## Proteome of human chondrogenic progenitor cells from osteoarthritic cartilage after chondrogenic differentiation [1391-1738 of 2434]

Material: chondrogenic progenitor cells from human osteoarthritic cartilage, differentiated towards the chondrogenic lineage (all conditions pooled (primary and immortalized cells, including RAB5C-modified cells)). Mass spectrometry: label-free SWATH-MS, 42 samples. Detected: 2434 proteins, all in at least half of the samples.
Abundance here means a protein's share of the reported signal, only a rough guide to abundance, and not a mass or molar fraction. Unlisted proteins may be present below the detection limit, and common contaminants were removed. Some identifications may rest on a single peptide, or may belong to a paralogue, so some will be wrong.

| rank | gene name | share (ppm) |
| --- | --- | --- |
| 1391 | CTHRC1 | 66 |
| 1392 | NDUFB4 | 66 |
| 1393 | GSTM4 | 66 |
| 1394 | EPDR1 | 66 |
| 1395 | SNTB2 | 65 |
| 1396 | DPM1 | 65 |
| 1397 | POFUT2 | 65 |
| 1398 | CTSA | 65 |
| 1399 | CLIC6 | 65 |
| 1400 | ARSB | 65 |
| 1401 | ALDH4A1 | 65 |
| 1402 | PRKAR1A | 65 |
| 1403 | CHMP3 | 65 |
| 1404 | POFUT1 | 64 |
| 1405 | LDAH | 64 |
| 1406 | AACS | 64 |
| 1407 | SRP9 | 64 |
| 1408 | PITPNB | 64 |
| 1409 | VPS52 | 64 |
| 1410 | DAB2 | 64 |
| 1411 | ATP6V1H | 64 |
| 1412 | ACBD3 | 64 |
| 1413 | CYRIB | 64 |
| 1414 | MYO9B | 64 |
| 1415 | DFFA | 64 |
| 1416 | DBN1 | 64 |
| 1417 | RPL36 | 63 |
| 1418 | MTHFD2 | 63 |
| 1419 | CHMP1B | 63 |
| 1420 | MRPL13 | 63 |
| 1421 | MICAL1 | 63 |
| 1422 | MRPL47 | 63 |
| 1423 | PPID | 63 |
| 1424 | G3BP2 | 63 |
| 1425 | BPGM | 63 |
| 1426 | SP100 | 62 |
| 1427 | ABRAXAS2 | 62 |
| 1428 | SMAP1 | 62 |
| 1429 | PMVK | 62 |
| 1430 | CDKN2C | 62 |
| 1431 | GNS | 62 |
| 1432 | ANP32B | 62 |
| 1433 | PPL | 61 |
| 1434 | CAPRIN1 | 61 |
| 1435 | ANO10 | 61 |
| 1436 | DNAJA3 | 61 |
| 1437 | LSS | 61 |
| 1438 | TP53I3 | 61 |
| 1439 | PCYOX1L | 61 |
| 1440 | API5 | 61 |
| 1441 | CNBP | 60 |
| 1442 | CHMP1A | 60 |
| 1443 | NDUFA5 | 60 |
| 1444 | PITHD1 | 60 |
| 1445 | HDHD2 | 60 |
| 1446 | GUSB | 60 |
| 1447 | GYS1 | 60 |
| 1448 | APOBEC3G | 60 |
| 1449 | NUDT4 | 60 |
| 1450 | E9PSI1 | 59 |
| 1451 | RRAGC | 59 |
| 1452 | DGLUCY | 59 |
| 1453 | CHP1 | 59 |
| 1454 | UBR4 | 59 |
| 1455 | ANP32E | 59 |
| 1456 | ERGIC3 | 59 |
| 1457 | CSTF1 | 58 |
| 1458 | NUDT21 | 58 |
| 1459 | COX5B | 58 |
| 1460 | LRRC47 | 58 |
| 1461 | AP2A2 | 58 |
| 1462 | ME2 | 58 |
| 1463 | ARFGAP3 | 58 |
| 1464 | GMPPB | 57 |
| 1465 | TBC1D9B | 57 |
| 1466 | GNE | 57 |
| 1467 | TRAM1 | 57 |
| 1468 | CLU | 57 |
| 1469 | RAB34 | 57 |
| 1470 | RAB14 | 57 |
| 1471 | EIF2A | 57 |
| 1472 | TBC1D15 | 57 |
| 1473 | MCM3 | 56 |
| 1474 | GFM1 | 56 |
| 1475 | HTRA1 | 56 |
| 1476 | B3GALT6 | 55 |
| 1477 | PCYT1A | 55 |
| 1478 | YAP1 | 55 |
| 1479 | FCGRT | 55 |
| 1480 | CPS1 | 55 |
| 1481 | TPM4 | 55 |
| 1482 | SNX4 | 55 |
| 1483 | DLG1 | 55 |
| 1484 | SNX12 | 55 |
| 1485 | MCU | 55 |
| 1486 | AAMDC | 55 |
| 1487 | SEC16A | 55 |
| 1488 | ITGA2 | 54 |
| 1489 | HK2 | 54 |
| 1490 | OAS1 | 54 |
| 1491 | RIPK1 | 54 |
| 1492 | MYG1 | 54 |
| 1493 | VWA5A | 54 |
| 1494 | MON2 | 54 |
| 1495 | EIF3D | 54 |
| 1496 | LSM1 | 54 |
| 1497 | YARS2 | 53 |
| 1498 | ABHD14B | 53 |
| 1499 | MTPN | 53 |
| 1500 | GPNMB | 53 |
| 1501 | HIST1H2BN | 53 |
| 1502 | EPB41L3 | 52 |
| 1503 | DNPEP | 52 |
| 1504 | ARPC1A | 52 |
| 1505 | SLC27A1 | 52 |
| 1506 | ADSL | 52 |
| 1507 | ACOT13 | 52 |
| 1508 | MEAK7 | 52 |
| 1509 | SNX1 | 52 |
| 1510 | ATP5ME | 52 |
| 1511 | MBOAT7 | 52 |
| 1512 | KPNA3 | 52 |
| 1513 | SLC30A1 | 51 |
| 1514 | LUM | 51 |
| 1515 | MYL9 | 51 |
| 1516 | PGM2L1 | 51 |
| 1517 | PPCS | 51 |
| 1518 | CREM | 51 |
| 1519 | OSTF1 | 51 |
| 1520 | ATP2C1 | 51 |
| 1521 | CPT2 | 51 |
| 1522 | PHC2 | 51 |
| 1523 | RPS21 | 51 |
| 1524 | FOXK1 | 51 |
| 1525 | BGN | 51 |
| 1526 | PLAA | 51 |
| 1527 | SEC23IP | 50 |
| 1528 | VAC14 | 50 |
| 1529 | PSMD9 | 50 |
| 1530 | ARFGEF2 | 50 |
| 1531 | ELOC | 50 |
| 1532 | COL5A1 | 50 |
| 1533 | GLRX | 50 |
| 1534 | CUL2 | 50 |
| 1535 | PRKAR2A | 50 |
| 1536 | NBAS | 50 |
| 1537 | EXOSC4 | 50 |
| 1538 | ATP6V1C1 | 49 |
| 1539 | DBT | 49 |
| 1540 | AASS | 49 |
| 1541 | MRPL43 | 49 |
| 1542 | EPS15 | 49 |
| 1543 | MCTS1 | 49 |
| 1544 | ALG3 | 49 |
| 1545 | NUCB2 | 48 |
| 1546 | MYO5A | 48 |
| 1547 | SCPEP1 | 48 |
| 1548 | PIP4K2A | 48 |
| 1549 | PPP1CA | 48 |
| 1550 | EPS8 | 48 |
| 1551 | AGPS | 48 |
| 1552 | PABPC4 | 47 |
| 1553 | AK4 | 47 |
| 1554 | LAMTOR1 | 47 |
| 1555 | UAP1L1 | 47 |
| 1556 | TMEM11 | 47 |
| 1557 | MESD | 47 |
| 1558 | CERCAM | 47 |
| 1559 | LPCAT3 | 47 |
| 1560 | TLR3 | 47 |
| 1561 | LSM3 | 47 |
| 1562 | GALNT5 | 47 |
| 1563 | ARF3 | 47 |
| 1564 | VPS39 | 46 |
| 1565 | CLPX | 46 |
| 1566 | RAB32 | 46 |
| 1567 | HAGH | 46 |
| 1568 | TIA1 | 46 |
| 1569 | SEL1L | 46 |
| 1570 | ARMCX2 | 46 |
| 1571 | CARD19 | 46 |
| 1572 | MMS19 | 46 |
| 1573 | TOLLIP | 46 |
| 1574 | HNRNPAB | 46 |
| 1575 | RPS26 | 46 |
| 1576 | OGFR | 46 |
| 1577 | RND3 | 46 |
| 1578 | UNC45A | 45 |
| 1579 | SYNE3 | 45 |
| 1580 | MAP1A | 45 |
| 1581 | TPMT | 45 |
| 1582 | EIF4G1 | 45 |
| 1583 | GLT8D1 | 45 |
| 1584 | PDLIM4 | 45 |
| 1585 | DPP3 | 45 |
| 1586 | SORBS2 | 45 |
| 1587 | AEBP1 | 45 |
| 1588 | BABAM1 | 45 |
| 1589 | STT3B | 45 |
| 1590 | DTX3L | 44 |
| 1591 | BCAP31 | 44 |
| 1592 | RAB3GAP2 | 44 |
| 1593 | NRDC | 44 |
| 1594 | WLS | 44 |
| 1595 | PFAS | 44 |
| 1596 | KDSR | 44 |
| 1597 | CRKL | 44 |
| 1598 | SYNJ1 | 44 |
| 1599 | RSU1 | 44 |
| 1600 | HM13 | 44 |
| 1601 | APOO | 44 |
| 1602 | RAB35 | 44 |
| 1603 | PSAP | 44 |
| 1604 | CDC73 | 44 |
| 1605 | VN1R5 | 43 |
| 1606 | ITGA1 | 43 |
| 1607 | NCCRP1 | 43 |
| 1608 | ABHD12 | 43 |
| 1609 | RPF2 | 43 |
| 1610 | TXLNA | 43 |
| 1611 | SIL1 | 43 |
| 1612 | ARSA | 42 |
| 1613 | DHX36 | 42 |
| 1614 | CASP6 | 42 |
| 1615 | ZC3HAV1 | 42 |
| 1616 | ITPRIP | 42 |
| 1617 | BIN1 | 42 |
| 1618 | IRF9 | 42 |
| 1619 | NDUFB3 | 42 |
| 1620 | PPP4R1 | 42 |
| 1621 | XPO5 | 42 |
| 1622 | EIF2B5 | 42 |
| 1623 | HOOK3 | 42 |
| 1624 | CSDE1 | 42 |
| 1625 | UTP20 | 42 |
| 1626 | RPL10 | 42 |
| 1627 | PPP6C | 42 |
| 1628 | FBN1 | 42 |
| 1629 | CLMP | 42 |
| 1630 | CDC5L | 41 |
| 1631 | ARFIP1 | 41 |
| 1632 | RTCA | 41 |
| 1633 | PMPCB | 41 |
| 1634 | SLC44A2 | 41 |
| 1635 | RPS15A | 41 |
| 1636 | SMCHD1 | 41 |
| 1637 | TIGAR | 41 |
| 1638 | STX8 | 41 |
| 1639 | DNPH1 | 41 |
| 1640 | AKT1 | 40 |
| 1641 | RAB8A | 40 |
| 1642 | GOLGA3 | 40 |
| 1643 | IST1 | 40 |
| 1644 | GNG12 | 40 |
| 1645 | NAPRT | 40 |
| 1646 | ITPR3 | 40 |
| 1647 | RAB5C | 40 |
| 1648 | PUF60 | 40 |
| 1649 | ITGA3 | 40 |
| 1650 | DNAJC7 | 40 |
| 1651 | CDK5RAP3 | 40 |
| 1652 | RPL32 | 40 |
| 1653 | GOLGA2 | 40 |
| 1654 | RAB3B | 40 |
| 1655 | NOC3L | 40 |
| 1656 | VCPIP1 | 40 |
| 1657 | UBLCP1 | 40 |
| 1658 | DNAJB1 | 40 |
| 1659 | TCOF1 | 40 |
| 1660 | SNRPD1 | 39 |
| 1661 | NELFCD | 39 |
| 1662 | MTX1 | 39 |
| 1663 | MGAT1 | 39 |
| 1664 | TMEM167A | 39 |
| 1665 | SRSF6 | 39 |
| 1666 | NPC1 | 39 |
| 1667 | EIF2S1 | 39 |
| 1668 | AUP1 | 39 |
| 1669 | MYLK | 39 |
| 1670 | PPP1R18 | 39 |
| 1671 | TCEA1 | 39 |
| 1672 | XRCC1 | 39 |
| 1673 | L3HYPDH | 38 |
| 1674 | DBI | 38 |
| 1675 | ETHE1 | 38 |
| 1676 | ICAM1 | 38 |
| 1677 | ARL2 | 38 |
| 1678 | MCM2 | 38 |
| 1679 | EEF2K | 38 |
| 1680 | DST | 38 |
| 1681 | LIPA | 38 |
| 1682 | LYPLA1 | 38 |
| 1683 | MMAA | 38 |
| 1684 | ECE1 | 38 |
| 1685 | AGPAT3 | 38 |
| 1686 | MAGOHB | 38 |
| 1687 | HDHD5 | 38 |
| 1688 | UMPS | 37 |
| 1689 | HMGB1 | 37 |
| 1690 | STEAP4 | 37 |
| 1691 | CPSF3 | 37 |
| 1692 | ATG7 | 37 |
| 1693 | NT5C2 | 37 |
| 1694 | IGF2BP3 | 37 |
| 1695 | AGPAT1 | 37 |
| 1696 | PLPBP | 37 |
| 1697 | EXOC6B | 37 |
| 1698 | SF3A1 | 37 |
| 1699 | LACTB2 | 37 |
| 1700 | SLC35B2 | 37 |
| 1701 | FHIP2A | 37 |
| 1702 | ALCAM | 37 |
| 1703 | SCYL1 | 37 |
| 1704 | CCDC6 | 37 |
| 1705 | NAPG | 37 |
| 1706 | SLC12A9 | 37 |
| 1707 | ZNF207 | 37 |
| 1708 | RASA1 | 37 |
| 1709 | PPP4R3A | 37 |
| 1710 | GRWD1 | 36 |
| 1711 | CCAR1 | 36 |
| 1712 | MT-ND4 | 36 |
| 1713 | COG5 | 36 |
| 1714 | NDUFA6 | 36 |
| 1715 | PRPF8 | 36 |
| 1716 | HSPA4L | 36 |
| 1717 | SLC7A1 | 36 |
| 1718 | BYSL | 36 |
| 1719 | SYNC | 36 |
| 1720 | HINT2 | 36 |
| 1721 | CFL2 | 36 |
| 1722 | RPL38 | 36 |
| 1723 | MYO1E | 36 |
| 1724 | TRNT1 | 36 |
| 1725 | FHL3 | 35 |
| 1726 | ZFPL1 | 35 |
| 1727 | BID | 35 |
| 1728 | NDUFC2-KCTD14 | 35 |
| 1729 | RPA2 | 35 |
| 1730 | TWF2 | 35 |
| 1731 | CHORDC1 | 35 |
| 1732 | SUPT16H | 34 |
| 1733 | FHOD1 | 34 |
| 1734 | TOP2B | 34 |
| 1735 | CAP2 | 34 |
| 1736 | EPB41L1 | 34 |
| 1737 | PTGR1 | 34 |
| 1738 | GTF2A2 | 34 |